# Mus musculus Ccl3 (C-C motif chemokine 3) [P10855]

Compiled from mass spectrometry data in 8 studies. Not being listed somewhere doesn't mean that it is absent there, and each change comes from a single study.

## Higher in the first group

- TLR9 ligand added vs none, in wild-type B cells stimulated with anti-IgM and anti-CD40, in splenic CD23+ B cells from mice, purified and stimulated in vitro: 3.4-fold (n=4)
- TLR9 ligand added vs none, in Rock1 knockout B cells stimulated with anti-IgM and anti-CD40, in splenic CD23+ B cells from mice, purified and stimulated in vitro: 3.2-fold (n=4)
- CD3/CD28 activation for 24 h vs non-stimulated, empty vector, in primary CD4+ T cells from mice transduced with an empty vector: quantified only in Control 24 h (n=4)
- CD3/CD28 activation for 48 h vs non-stimulated, empty vector, in primary CD4+ T cells from mice transduced with an empty vector: quantified only in Control 48 h (n=4)
- D-alpha-hydroxybutyrate vs control, in activated CD8+ T cells isolated from spleen and lymph nodes of mice: 12-fold (n=3)
- 4.5 h anti-CD3 restimulation vs IL-2 only, wild type, in in vitro activated cytotoxic T lymphocytes from mouse, maintained in IL-2: 36-fold (n=4)
- TCR restimulation (4 h) vs unstimulated, in cytotoxic CD8+ T cells (CTL) generated in culture from P14 TCR-transgenic mouse lymphocytes: quantified only in TCR 4 h (n=3)
- anti-CD3 restimulation (4.5 h) vs IL-2 maintained unstimulated, both untreated, in mouse cytotoxic T lymphocytes (CD8+ effector T cells) expanded in culture: 4-fold (n=4)
- CpG vs mock, in MutuDC dendritic cell line from mouse: quantified only in CpG (n=3)
- DMXAA (4 h) vs DMSO, in serum-free conditioned medium of mouse RAW264.7 macrophage cells: 32-fold (n=3)
- LPS (24 h) vs untreated, in serum-free culture medium (secretome) of mouse RAW 264.7 macrophage cells: 33-fold (n=3)

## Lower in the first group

- FOXK1 overexpression vs empty vector, both activated with CD3/CD28 for 48 h, in primary CD4+ T cells from mice transduced with a Foxk1 vector vs primary CD4+ T cells from mice transduced with an empty vector: 3-fold (n=4)
- Usp30 knockout vs wild type, both restimulated with anti-CD3 for 4.5 h, in in vitro activated cytotoxic T lymphocytes from mouse, maintained in IL-2: 6.3-fold (n=4)
- cycloheximide vs none, during 4.5 h anti-CD3 restimulation, wild type, in in vitro activated cytotoxic T lymphocytes from mouse, maintained in IL-2: 40-fold (n=4)
- doxycycline (4.5 h) vs untreated, both restimulated with anti-CD3, in mouse cytotoxic T lymphocytes (CD8+ effector T cells) expanded in culture: 3.1-fold (n=4)